**APEX2 proximity labelling of the mitochondrial intermembrane space in wild-type Saccharomyces cerevisiae, compared with a no-APEX control (second experiment) (1 to 131 of 263)**

Galactose-grown yeast expressing an APEX peroxidase in the mitochondrial intermembrane space provided isolated mitochondria. These were treated with biotin-phenol and hydrogen peroxide to biotinylate nearby proteins, which were then pulled down with streptavidin. Mitochondria from cells without APEX served as the background control.

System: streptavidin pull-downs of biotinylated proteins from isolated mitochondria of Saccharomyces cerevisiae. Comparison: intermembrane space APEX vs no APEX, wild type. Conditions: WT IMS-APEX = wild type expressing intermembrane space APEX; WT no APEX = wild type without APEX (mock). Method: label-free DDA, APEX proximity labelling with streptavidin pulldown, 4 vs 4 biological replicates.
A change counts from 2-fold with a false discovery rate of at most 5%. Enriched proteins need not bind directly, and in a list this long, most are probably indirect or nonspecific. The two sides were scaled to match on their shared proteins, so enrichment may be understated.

Of 634 proteins compared, 263 were enriched.

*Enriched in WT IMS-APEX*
{"Symbol": "TOM70", "Accession": "P07213", "Description": "Mitochondrial import receptor subunit TOM70", "Fold change": "230-fold", "q": "2e-05"}
{"Symbol": "TIM9", "Accession": "O74700", "Description": "Mitochondrial import inner membrane translocase subunit TIM9", "Fold change": "150-fold", "q": "3e-06"}
{"Symbol": "HFD1", "Accession": "Q04458", "Description": "Fatty aldehyde dehydrogenase HFD1", "Fold change": "62-fold", "q": "6e-05"}
{"Symbol": "YME2", "Accession": "P32843", "Description": "Mitochondrial escape protein 2", "Fold change": "44-fold", "q": "3e-06"}
{"Symbol": "FSF1", "Accession": "Q12029", "Description": "Sideroflexin FSF1", "Fold change": "40-fold", "q": 0.0001}
{"Symbol": "COX5A", "Accession": "P00424", "Description": "Cytochrome c oxidase subunit 5A, mitochondrial", "Fold change": "37-fold", "q": "9e-05"}
{"Symbol": "MGM1", "Accession": "P32266", "Description": "Dynamin-like GTPase MGM1, mitochondrial", "Fold change": "35-fold", "q": 0.004}
{"Symbol": "MIC27", "Accession": "P50945", "Description": "MICOS complex subunit MIC27", "Fold change": "31-fold", "q": "9e-05"}
{"Symbol": "TIM21", "Accession": "P53220", "Description": "Mitochondrial import inner membrane translocase subunit TIM21", "Fold change": "25-fold", "q": "2e-05"}
{"Symbol": "NDE2", "Accession": "Q07500", "Description": "External NADH-ubiquinone oxidoreductase 2, mitochondrial", "Fold change": "24-fold", "q": "2e-05"}
{"Symbol": "RCF2", "Accession": "P53721", "Description": "Respiratory supercomplex factor 2, mitochondrial", "Fold change": "23-fold", "q": 0.001}
{"Symbol": "YBT1", "Accession": "P32386", "Description": "ATP-dependent bile acid permease", "Fold change": "21-fold", "q": 0.0005}
{"Symbol": "MIC19", "Accession": "P43594", "Description": "MICOS complex subunit MIC19", "Fold change": "20-fold", "q": "4e-05"}
{"Symbol": "MGR1", "Accession": "P25573", "Description": "Mitochondrial inner membrane i-AAA protease supercomplex subunit MGR1", "Fold change": "19-fold", "q": 0.0004}
{"Symbol": "AIM39", "Accession": "Q08223", "Description": "Altered inheritance of mitochondria protein 39, mitochondrial", "Fold change": "19-fold", "q": 0.0004}
{"Symbol": "FMP10", "Accession": "P40098", "Description": "Uncharacterized mitochondrial membrane protein FMP10", "Fold change": "19-fold", "q": "4e-05"}
{"Symbol": "LSC1", "Accession": "P53598", "Description": "Succinate--CoA ligase [ADP-forming] subunit alpha, mitochondrial", "Fold change": "18-fold", "q": 0.0001}
{"Symbol": "PTC5", "Accession": "Q12511", "Description": "[Pyruvate dehydrogenase [acetyl-transferring]]-phosphatase 1, mitochondrial", "Fold change": "18-fold", "q": 0.0003}
{"Symbol": "MCR1", "Accession": "P36060", "Description": "NADH-cytochrome b5 reductase 2", "Fold change": "17-fold", "q": 0.01}
{"Symbol": "OMS1", "Accession": "Q06668", "Description": "Methyltransferase OMS1, mitochondrial", "Fold change": "17-fold", "q": 0.0009}
{"Symbol": "PUT2", "Accession": "P07275", "Description": "Delta-1-pyrroline-5-carboxylate dehydrogenase, mitochondrial", "Fold change": "16-fold", "q": 0.0007}
{"Symbol": "ATP3", "Accession": "P38077", "Description": "ATP synthase subunit gamma, mitochondrial", "Fold change": "15-fold", "q": 0.0001}
{"Symbol": "FMP25", "Accession": "Q08023", "Description": "Protein FMP25, mitochondrial", "Fold change": "15-fold", "q": 0.0004}
{"Symbol": "SCO1", "Accession": "P23833", "Description": "Protein SCO1, mitochondrial", "Fold change": "13-fold", "q": 0.003}
{"Symbol": "COX12", "Accession": "Q01519", "Description": "Cytochrome c oxidase subunit 12, mitochondrial", "Fold change": "13-fold", "q": "9e-05"}
{"Symbol": "KAR2", "Accession": "P16474", "Description": "Endoplasmic reticulum chaperone BiP", "Fold change": "13-fold", "q": 0.0001}
{"Symbol": "COR1", "Accession": "P07256", "Description": "Cytochrome b-c1 complex subunit 1, mitochondrial", "Fold change": "12-fold", "q": 0.002}
{"Symbol": "TIM50", "Accession": "Q02776", "Description": "Mitochondrial import inner membrane translocase subunit TIM50", "Fold change": "12-fold", "q": 0.0006}
{"Symbol": "TIM44", "Accession": "Q01852", "Description": "Mitochondrial import inner membrane translocase subunit TIM44", "Fold change": "11-fold", "q": 0.0006}
{"Symbol": "FRA1", "Accession": "Q07825", "Description": "Putative Xaa-Pro aminopeptidase FRA1", "Fold change": "10-fold", "q": 0.003}
{"Symbol": "AGC1", "Accession": "Q12482", "Description": "Mitochondrial aspartate-glutamate transporter AGC1", "Fold change": "9.9-fold", "q": 0.001}
{"Symbol": "OM45", "Accession": "P16547", "Description": "Mitochondrial outer membrane protein OM45", "Fold change": "9.9-fold", "q": 0.0001}
{"Symbol": "TCB3", "Accession": "Q03640", "Description": "Tricalbin-3", "Fold change": "9.6-fold", "q": 0.02}
{"Symbol": "GPM1", "Accession": "P00950", "Description": "Phosphoglycerate mutase 1", "Fold change": "9.3-fold", "q": 0.004}
{"Symbol": "NDE1", "Accession": "P40215", "Description": "External NADH-ubiquinone oxidoreductase 1, mitochondrial", "Fold change": "8.8-fold", "q": "7e-05"}
{"Symbol": "DLD1", "Accession": "P32891", "Description": "D-lactate dehydrogenase [cytochrome] 1, mitochondrial", "Fold change": "7.8-fold", "q": 0.0004}
{"Symbol": "ALT1", "Accession": "P52893", "Description": "Alanine aminotransferase, mitochondrial", "Fold change": "7.4-fold", "q": 0.0006}
{"Symbol": "MIA40", "Accession": "P36046", "Description": "Mitochondrial intermembrane space import and assembly protein 40", "Fold change": "7.2-fold", "q": 0.0006}
{"Symbol": "ACH1", "Accession": "P32316", "Description": "Acetyl-CoA hydrolase", "Fold change": "7.1-fold", "q": 0.001}
{"Symbol": "MRX3", "Accession": "P38172", "Description": "MIOREX complex component 3", "Fold change": "7-fold", "q": 0.01}
{"Symbol": "ATP5", "Accession": "P09457", "Description": "ATP synthase subunit 5, mitochondrial", "Fold change": "7-fold", "q": 0.002}
{"Symbol": "AIM17", "Accession": "P23180", "Description": "Probable oxidoreductase AIM17", "Fold change": "6.9-fold", "q": 0.03}
{"Symbol": "CYT1", "Accession": "P07143", "Description": "Cytochrome c1, heme protein, mitochondrial", "Fold change": "6.9-fold", "q": "7e-05"}
{"Symbol": "QCR8", "Accession": "P08525", "Description": "Cytochrome b-c1 complex subunit 8, mitochondrial", "Fold change": "6.8-fold", "q": 0.001}
{"Symbol": "ATP4", "Accession": "P05626", "Description": "ATP synthase subunit 4, mitochondrial", "Fold change": "6.7-fold", "q": 0.0004}
{"Symbol": "PUT1", "Accession": "P09368", "Description": "Proline dehydrogenase, mitochondrial", "Fold change": "6.5-fold", "q": 0.004}
{"Symbol": "PDX1", "Accession": "P16451", "Description": "Pyruvate dehydrogenase complex protein X component, mitochondrial", "Fold change": "6.4-fold", "q": 0.005}
{"Symbol": "LYS4", "Accession": "P49367", "Description": "Homoaconitase, mitochondrial", "Fold change": "6.2-fold", "q": 0.001}
{"Symbol": "ERV1", "Accession": "P27882", "Description": "Mitochondrial FAD-linked sulfhydryl oxidase ERV1", "Fold change": "6.2-fold", "q": 0.0003}
{"Symbol": "FAA1", "Accession": "P30624", "Description": "Long-chain-fatty-acid--CoA ligase 1", "Fold change": "6.1-fold", "q": 0.002}
{"Symbol": "AFG3", "Accession": "P39925", "Description": "Mitochondrial inner membrane m-AAA protease component YTA10", "Fold change": "6.1-fold", "q": 0.005}
{"Symbol": "CYT2", "Accession": "Q00873", "Description": "Holocytochrome-c1 synthase", "Fold change": "6-fold", "q": 0.001}
{"Symbol": "CIT1", "Accession": "P00890", "Description": "Citrate synthase, mitochondrial", "Fold change": "5.9-fold", "q": 0.0007}
{"Symbol": "NFU1", "Accession": "P32860", "Description": "NifU-like protein, mitochondrial", "Fold change": "5.8-fold", "q": 0.01}
{"Symbol": "FZO1", "Accession": "P38297", "Description": "Mitofusin FZO1", "Fold change": "5.5-fold", "q": 0.008}
{"Symbol": "PIC2", "Accession": "P40035", "Description": "Mitochondrial phosphate carrier protein 2", "Fold change": "5.4-fold", "q": 0.0004}
{"Symbol": "FAA2", "Accession": "P39518", "Description": "Long-chain-fatty-acid--CoA ligase 2", "Fold change": "5.3-fold", "q": 0.02}
{"Symbol": "LSC2", "Accession": "P53312", "Description": "Succinate--CoA ligase [ADP-forming] subunit beta, mitochondrial", "Fold change": "5.3-fold", "q": 0.01}
{"Symbol": "MSP1", "Accession": "P28737", "Description": "Outer mitochondrial transmembrane helix translocase", "Fold change": "5.2-fold", "q": 0.005}
{"Symbol": "PET9", "Accession": "P18239", "Description": "ADP,ATP carrier protein 2", "Fold change": "5.1-fold", "q": 0.0003}
{"Symbol": "MCP2", "Accession": "Q06567", "Description": "ABC1 family protein MCP2", "Fold change": "5-fold", "q": 0.02}
{"Symbol": "PHB1", "Accession": "P40961", "Description": "Prohibitin-1", "Fold change": "5-fold", "q": 0.0008}
{"Symbol": "SDH1", "Accession": "Q00711", "Description": "Succinate dehydrogenase [ubiquinone] flavoprotein subunit, mitochondrial", "Fold change": "4.8-fold", "q": 0.001}
{"Symbol": "PDH1", "Accession": "Q12428", "Description": "Probable 2-methylcitrate dehydratase", "Fold change": "4.7-fold", "q": 0.01}
{"Symbol": "COX6", "Accession": "P00427", "Description": "Cytochrome c oxidase subunit 6, mitochondrial", "Fold change": "4.7-fold", "q": 0.0007}

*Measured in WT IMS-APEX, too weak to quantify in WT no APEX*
{"Gene name": "COX9", "Accession": "P07255", "Name": "Cytochrome c oxidase subunit 9, mitochondrial", "Replicates detected": "4/4"}
{"Gene name": "TIM10", "Accession": "P87108", "Name": "Mitochondrial import inner membrane translocase subunit TIM10", "Replicates detected": "4/4"}
{"Gene name": "ALO1", "Accession": "P54783", "Name": "D-arabinono-1,4-lactone oxidase", "Replicates detected": "4/4"}
{"Gene name": "CBP4", "Accession": "P37267", "Name": "Assembly factor CBP4", "Replicates detected": "4/4"}
{"Gene name": "ATP19", "Accession": "P81451", "Name": "ATP synthase subunit K, mitochondrial", "Replicates detected": "4/4"}
{"Gene name": "COA1", "Accession": "P40452", "Name": "Cytochrome c oxidase assembly factor 1", "Replicates detected": "4/4"}
{"Gene name": "TIM23", "Accession": "P32897", "Name": "Mitochondrial import inner membrane translocase subunit TIM23", "Replicates detected": "4/4"}
{"Gene name": "QCR6", "Accession": "P00127", "Name": "Cytochrome b-c1 complex subunit 6, mitochondrial", "Replicates detected": "4/4"}
{"Gene name": "MIC26", "Accession": "P50087", "Name": "MICOS subunit MIC26", "Replicates detected": "4/4"}
{"Gene name": "YIL077C", "Accession": "P40508", "Name": "PUP1 protein homolog", "Replicates detected": "4/4"}
{"Gene name": "COX11", "Accession": "P19516", "Name": "Cytochrome c oxidase assembly protein COX11, mitochondrial", "Replicates detected": "4/4"}
{"Gene name": "AIM18", "Accession": "P38884", "Name": "Altered inheritance of mitochondria protein 18, mitochondrial", "Replicates detected": "4/4"}
{"Gene name": "BCS1", "Accession": "P32839", "Name": "Mitochondrial chaperone BCS1", "Replicates detected": "4/4"}
{"Gene name": "HOS4", "Accession": "P40480", "Name": "Protein HOS4", "Replicates detected": "4/4"}
{"Gene name": "SPG1", "Accession": "P50088", "Name": "Stationary phase gene 1 protein", "Replicates detected": "4/4"}
{"Gene name": "COX20", "Accession": "Q04935", "Name": "Cytochrome c oxidase assembly protein COX20, mitochondrial", "Replicates detected": "4/4"}
{"Gene name": "SAM50", "Accession": "P53969", "Name": "Sorting assembly machinery 50 kDa subunit", "Replicates detected": "4/4"}
{"Gene name": "ATP7", "Accession": "P30902", "Name": "ATP synthase subunit d, mitochondrial", "Replicates detected": "4/4"}
{"Gene name": "VPH1", "Accession": "P32563", "Name": "V-type proton ATPase subunit a, vacuolar isoform", "Replicates detected": "4/4"}
{"Gene name": "SHY1", "Accession": "P53266", "Name": "Cytochrome oxidase assembly protein SHY1", "Replicates detected": "4/4"}
{"Gene name": "YEA6", "Accession": "P39953", "Name": "Mitochondrial nicotinamide adenine dinucleotide transporter 2", "Replicates detected": "4/4"}
{"Gene name": "TOM40", "Accession": "P23644", "Name": "Mitochondrial import receptor subunit TOM40", "Replicates detected": "4/4"}
{"Gene name": "YBR255C-A", "Accession": "Q3E776", "Name": "Uncharacterized protein YBR255C-A", "Replicates detected": "4/4"}
{"Gene name": "BNA4", "Accession": "P38169", "Name": "Kynurenine 3-monooxygenase", "Replicates detected": "4/4"}
{"Gene name": "YBL059W", "Accession": "P34224", "Name": "Uncharacterized protein YBL059W", "Replicates detected": "4/4"}
{"Gene name": "COX7", "Accession": "P10174", "Name": "Cytochrome c oxidase subunit 7, mitochondrial", "Replicates detected": "4/4"}
{"Gene name": "UGO1", "Accession": "Q03327", "Name": "Mitochondrial fusion and transport protein UGO1", "Replicates detected": "4/4"}
{"Gene name": "MRS4", "Accession": "P23500", "Name": "Mitochondrial RNA-splicing protein MRS4", "Replicates detected": "4/4"}
{"Gene name": "YPR010C-A", "Accession": "A5Z2X5", "Name": "UPF0495 protein YPR010C-A", "Replicates detected": "4/4"}
{"Gene name": "ODC1", "Accession": "Q03028", "Name": "Mitochondrial 2-oxodicarboxylate carrier 1", "Replicates detected": "4/4"}
{"Gene name": "TIM13", "Accession": "P53299", "Name": "Mitochondrial import inner membrane translocase subunit TIM13", "Replicates detected": "4/4"}
{"Gene name": "ATG44", "Accession": "Q2V2P4", "Name": "Mitofissin", "Replicates detected": "4/4"}
{"Gene name": "TAZ1", "Accession": "Q06510", "Name": "Tafazzin", "Replicates detected": "4/4"}
{"Gene name": "MIC12", "Accession": "P38341", "Name": "MICOS complex subunit MIC12", "Replicates detected": "4/4"}
{"Gene name": "COX5B", "Accession": "P00425", "Name": "Cytochrome c oxidase subunit 5B, mitochondrial", "Replicates detected": "4/4"}
{"Gene name": "MDM10", "Accession": "P18409", "Name": "Mitochondrial distribution and morphology protein 10", "Replicates detected": "4/4"}
{"Gene name": "ABF2", "Accession": "Q02486", "Name": "ARS-binding factor 2, mitochondrial", "Replicates detected": "4/4"}
{"Gene name": "GSF2", "Accession": "Q04697", "Name": "Glucose-signaling factor 2", "Replicates detected": "4/4"}
{"Gene name": "UTH1", "Accession": "P36135", "Name": "Probable secreted beta-glucosidase UTH1", "Replicates detected": "4/4"}
{"Gene name": "TIM8", "Accession": "P57744", "Name": "Mitochondrial import inner membrane translocase subunit TIM8", "Replicates detected": "4/4"}
{"Gene name": "ZTA1", "Accession": "P38230", "Name": "Probable quinone oxidoreductase", "Replicates detected": "4/4"}
{"Gene name": "CMC2", "Accession": "Q3E7A4", "Name": "COX assembly mitochondrial protein 2", "Replicates detected": "4/4"}
{"Gene name": "YJU3", "Accession": "P28321", "Name": "Monoglyceride lipase", "Replicates detected": "4/4"}
{"Gene name": "ATG33", "Accession": "Q06485", "Name": "Autophagy-related protein 33", "Replicates detected": "4/4"}
{"Gene name": "TIM54", "Accession": "P47045", "Name": "Mitochondrial import inner membrane translocase subunit TIM54", "Replicates detected": "4/4"}
{"Gene name": "PET100", "Accession": "P38958", "Name": "Protein PET100, mitochondrial", "Replicates detected": "4/4"}
{"Gene name": "COX19", "Accession": "Q3E731", "Name": "Cytochrome c oxidase assembly protein COX19", "Replicates detected": "4/4"}
{"Gene name": "ERG24", "Accession": "P32462", "Name": "Delta(14)-sterol reductase ERG24", "Replicates detected": "4/4"}
{"Gene name": "ATP23", "Accession": "P53722", "Name": "Mitochondrial inner membrane protease ATP23", "Replicates detected": "4/4"}
{"Gene name": "SOM1", "Accession": "Q05676", "Name": "Protein SOM1, mitochondrial", "Replicates detected": "4/4"}
{"Gene name": "MRS3", "Accession": "P10566", "Name": "Mitochondrial RNA-splicing protein MRS3", "Replicates detected": "4/4"}
{"Gene name": "OXA1", "Accession": "P39952", "Name": "Mitochondrial inner membrane protein OXA1", "Replicates detected": "4/4"}
{"Gene name": "FMP30", "Accession": "Q02883", "Name": "N-acyl-phosphatidylethanolamine-hydrolyzing phospholipase D, mitochondrial", "Replicates detected": "4/4"}
{"Gene name": "NFS1", "Accession": "P25374", "Name": "Cysteine desulfurase, mitochondrial", "Replicates detected": "4/4"}
{"Gene name": "PMC1", "Accession": "P38929", "Name": "Calcium-transporting ATPase 2", "Replicates detected": "4/4"}
{"Gene name": "YMC2", "Accession": "P38087", "Name": "Carrier protein YMC2, mitochondrial", "Replicates detected": "4/4"}
{"Gene name": "CHO2", "Accession": "P05374", "Name": "Phosphatidylethanolamine N-methyltransferase", "Replicates detected": "4/4"}
{"Gene name": "POM152", "Accession": "P39685", "Name": "Nucleoporin POM152", "Replicates detected": "4/4"}
{"Gene name": "MDM35", "Accession": "O60200", "Name": "Mitochondrial distribution and morphology protein 35", "Replicates detected": "4/4"}
{"Gene name": "SPF1", "Accession": "P39986", "Name": "Endoplasmic reticulum transmembrane helix translocase", "Replicates detected": "4/4"}
{"Gene name": "PPA2", "Accession": "P28239", "Name": "Inorganic pyrophosphatase, mitochondrial", "Replicates detected": "4/4"}
{"Gene name": "HEM25", "Accession": "Q07534", "Name": "Mitochondrial glycine transporter", "Replicates detected": "4/4"}
{"Gene name": "LCB1", "Accession": "P25045", "Name": "Serine palmitoyltransferase 1", "Replicates detected": "4/4"}
{"Gene name": "RDL1", "Accession": "Q12305", "Name": "Thiosulfate:glutathione sulfurtransferase", "Replicates detected": "4/4"}
{"Gene name": "COX10", "Accession": "P21592", "Name": "Protoheme IX farnesyltransferase, mitochondrial", "Replicates detected": "4/4"}
{"Gene name": "PMT1", "Accession": "P33775", "Name": "Dolichyl-phosphate-mannose--protein mannosyltransferase 1", "Replicates detected": "4/4"}

Intermembrane-space and membrane-associated proteins stand out. Examples are the small TIM chaperones TIM9 and TIM10, MIA40, the MICOS subunits MIC19, MIC26 and MIC27, the outer-membrane receptor TOM70 and the external NADH dehydrogenase NDE2. Endoplasmic reticulum proteins such as PDI1, DPM1, ERG6 and ERG11 are also enriched, most likely from ER membranes that stay attached to isolated mitochondria.